== Coiled-coil domain-containing protein 93 (Ccdc93) in Rattus norvegicus ==

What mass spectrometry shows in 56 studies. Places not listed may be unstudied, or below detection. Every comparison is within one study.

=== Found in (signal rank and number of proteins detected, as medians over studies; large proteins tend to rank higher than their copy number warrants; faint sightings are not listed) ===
- lateral septum	no. 990 of 3800 (1 study)
- INS-1E cells	no. 1900 of 10000 (1 study)
- neurointermediate lobe of pituitary	no. 1700 of 7400 (2 studies, 1500 to 1900)
- cerebellar white matter	no. 1400 of 4900 (1 study)
- spinal cord	no. 1500 of 5500 (4 studies, 1400 to 2100)
- nucleus accumbens	no. 1600 of 5900 (2 studies, 1400 to 1800)
- primitive heart tube	no. 1800 of 7100 (1 study)
- cerebellum molecular layer	no. 1600 of 5100 (1 study)
- NR8383 cells	no. 1700 of 6000 (1 study)
- glomerulus	no. 1800 of 6200 (1 study)
- medial prefrontal cortex	no. 1600 of 4500 (1 study)
- kidney	no. 1800 of 6200 (4 studies, 1600 to 2200)
- heart primordium	no. 2100 of 7200 (1 study)
- kidney tubules	no. 1900 of 5900 (1 study)
- right atrium	no. 1900 of 5700 (1 study)
- heart left ventricle	no. 1400 of 3100 (2 studies, 1100 to 1800)
- left atrium	no. 2000 of 5600 (1 study)
- INS-1 832/13 cells	no. 1500 of 3200 (1 study)
- spleen	no. 1400 of 2600 (1 study)
- cardiomyocytes	no. 1900 of 4700 (2 studies, 1200 to 2600)
- left ventricle	no. 2100 of 5400 (1 study)
- cortical neurons	no. 2000 of 4700 (1 study)
- hippocampus	no. 2100 of 5200 (6 studies, 1300 to 3200)
- right ventricle	no. 2200 of 5300 (1 study)
- PC12 cells	no. 1800 of 3600 (3 studies, 680 to 2000)
- trigeminal ganglion	no. 2200 of 4800 (1 study)
- lung	no. 2300 of 5100 (3 studies, 1600 to 2400)
- cultured neuronal cells	no. 2600 of 6300 (1 study)
- liver	no. 2000 of 3600 (8 studies, middle half 1700 to 2100)
- oligodendrocyte precursor cells	no. 2000 of 3400 (1 study)
- brain	no. 2600 of 5500 (2 studies, 1900 to 3200)
- skeletal muscle	no. 2100 of 3400 (1 study)
- bone marrow mesenchymal stromal cells	no. 3100 of 7300 (1 study)
- frontal cortex	no. 2700 of 5800 (2 studies, 2300 to 3200)
- R28 cells	no. 2400 of 4200 (1 study)
- medial amygdala	no. 2500 of 4500 (1 study)
- heart	no. 3000 of 6400 (3 studies, 1700 to 3100)
- cerebral cortex	no. 2400 of 3900 (1 study)
- submandibular gland	no. 2800 of 4700 (1 study)
- prostate	no. 2500 of 3900 (1 study)
- INS-1 cells	no. 3000 of 5000 (1 study)
- testis	no. 3800 of 5600 (1 study)

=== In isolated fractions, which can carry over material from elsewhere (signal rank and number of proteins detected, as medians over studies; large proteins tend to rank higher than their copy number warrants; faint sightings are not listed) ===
- INS-1E cells, membranes	no. 860 of 9300 (1 study)
- brain, synaptic vesicles	no. 820 of 3200 (1 study)
- L6 myoblasts, membranes	no. 1800 of 6200 (1 study)

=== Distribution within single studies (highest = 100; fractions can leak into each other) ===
- kidney 100, skeletal muscle 80, lung 66, testis 33
- fractions of INS-1E cells: membranes 100, whole 37, nucleus 15, cytoplasm 11

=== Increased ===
- membrane-enriched fraction of rat L6 myoblast cell line differentiated into myotubes; 7-day myotubes vs undifferentiated myoblasts: 1.4-fold (n=3)

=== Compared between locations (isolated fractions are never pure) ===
- Rattus norvegicus INS-1E cells; cytoplasm vs total lysate: 4.6-fold lower (n=3)
- Rattus norvegicus INS-1E cells; membrane fraction vs total lysate: 2.2-fold higher (n=3)
- Rattus norvegicus INS-1E cells; nucleus vs total lysate: 2.7-fold lower (n=3)
- Rattus norvegicus; lung vs kidney: 1.6-fold lower (n=4)
- Rattus norvegicus; testis vs kidney: 2.9-fold lower (n=4)